== RPS18A, Small ribosomal subunit protein uS13z/uS13y/uS13x in Arabidopsis thaliana [P34788] ==

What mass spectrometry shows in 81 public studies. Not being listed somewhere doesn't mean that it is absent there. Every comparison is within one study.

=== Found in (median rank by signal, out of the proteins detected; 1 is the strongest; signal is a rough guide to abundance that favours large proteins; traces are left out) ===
mature pollen; rank 4 of 3700 (1 study)
whole plant; rank 55 of 4600 (5 studies, 18 to 220)
cultured cells; rank 48 of 3500 (3 studies, 42 to 310)
root; rank 72 of 5700 (6 studies, 5 to 170)
embryo; rank 45 of 1900 (1 study)
leaf trichomes; rank 62 of 940 (1 study)
shoot; rank 140 of 4400 (5 studies, 98 to 220)
rosette; rank 120 of 3100 (4 studies, 90 to 160)
dry seed; rank 140 of 2800 (1 study)
seedling; rank 180 of 3800 (21 studies, middle half 150 to 320)
cell suspension culture; rank 230 of 4800 (1 study)
seed; rank 190 of 1400 (3 studies, 64 to 720)
leaf; rank 290 of 2500 (15 studies, middle half 140 to 470)
seedling (Arabidopsis thaliana with Actinacidiphila bryophytorum); rank 380 of 2400 (1 study)
seedling (Arabidopsis thaliana with Actinacidiphila cocklensis); rank 420 of 2400 (1 study)
leaf epidermis (Arabidopsis thaliana with Fusarium graminearum); rank 750 of 3600 (1 study)
leaf epidermis; rank 830 of 3700 (1 study)

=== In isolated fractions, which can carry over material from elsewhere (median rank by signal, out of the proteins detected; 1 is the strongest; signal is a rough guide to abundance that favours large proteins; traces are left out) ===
seed, polysomes; rank 56 of 5300 (1 study)
cell suspension culture, soluble fraction; rank 77 of 6000 (1 study)
seed, monosomes; rank 80 of 6300 (1 study)
leaf, membranes; rank 120 of 2000 (2 studies, 71 to 180)
cultured cells, clathrin-coated vesicles; rank 170 of 3400 (1 study)
inflorescence, nuclei-enriched extract; rank 180 of 3200 (1 study)
root, plasma membrane; rank 250 of 4800 (1 study)
pollen, mitochondria; rank 120 of 880 (1 study)
leaf, Golgi apparatus; rank 120 of 730 (1 study)
leaf, cell wall; rank 260 of 2300 (1 study)
leaf, thylakoid membranes; rank 260 of 2000 (1 study)
leaf nuclei, nuclear extract; rank 260 of 1600 (1 study)
hypocotyl, membranes; rank 230 of 910 (1 study)
chloroplasts; rank 470 of 3700 (1 study)
cotyledon, soluble fraction; rank 490 of 1800 (1 study)
shoot, thylakoids; rank 710 of 2600 (1 study)
hypocotyl, cytosol; rank 770 of 2900 (1 study)

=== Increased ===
rosette leaves of Arabidopsis thaliana Col-0 plants; combined high light and chilling stress (72 h) vs control conditions, in Col-0: 1.8× (n=3)
leaves of 5-week-old Arabidopsis thaliana Col-0 plants; 8 h high light vs normal light: 1.6× (n=4)
seeds of Arabidopsis thaliana Col-0; 26 h vs 6 h after imbibition: 1.8× (n=3)
shoots of Arabidopsis thaliana seedlings; 48 h phosphate resupply vs continued phosphate starvation: 2.1× (n=4)

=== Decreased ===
seeds of Arabidopsis thaliana accession Cvi-0 vs seeds of Arabidopsis thaliana accession Col-0; Cvi-0 vs Col-0, imbibed seeds, monosomal fraction: 2.8× (n=3)
3-day-old Arabidopsis thaliana seedlings; bpg2 mutant with heterozygous uS10c deletion vs wild type: 1.5× (n=3)
seedlings of Arabidopsis thaliana Col-0; 150 mM NaCl for 2 days vs untreated, in Col-0: 4× (n=3)

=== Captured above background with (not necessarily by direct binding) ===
anti-GFP immunoprecipitates from nuclei of inflorescence meristems of Arabidopsis thaliana 35S:AP1-GR ap1 cal plants; FUL-GFP pull-down vs control anti-GFP IP without FUL-GFP: quantified only in IM FUL-GFP IP (n=2)
oligo(dT) RNA interactome capture pull-downs from leaves of mature Arabidopsis thaliana Col-0 plants; UV crosslinked vs non-crosslinked oligo(dT) capture: 76× (n=4)
anti-GFP pull-downs from leaves of adult Arabidopsis thaliana plants inoculated with Pseudomonas syringae pv. tomato DC3000 hrcC-; YFP-RH3 pull-down vs untransformed control, Pst DC3000 hrcC- inoculated: 5.4× (n=3)
anti-GFP immunoprecipitates from nuclei of stage 12-16 pistils of Arabidopsis thaliana; FUL-GFP pull-down vs control anti-GFP IP without FUL-GFP: quantified only in Pistil FUL-GFP IP (n=3)
anti-GFP pull-downs from 5-day-old Arabidopsis thaliana seedlings; TML-GFP pull-down vs Col-0 control pull-down: 4.4× (n=3)